**LOC100777751, DUF255 domain-containing protein, Glycine max [I1JQI7]**

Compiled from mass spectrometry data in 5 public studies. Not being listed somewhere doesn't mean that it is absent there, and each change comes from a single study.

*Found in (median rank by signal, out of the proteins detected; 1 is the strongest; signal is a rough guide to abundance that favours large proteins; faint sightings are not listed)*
- leaf  no. 1700 of 4500 (2 studies, 1200 to 2200)
- seed  no. 1600 of 3500 (1 study)
- alternative protein food  no. 2700 of 4300 (1 study)

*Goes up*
- flooding (2 days) vs non-flooded, in wild type — roots including hypocotyl of 4-day-old soybean seedlings, cultivar Enrei — 2.1× (n=3)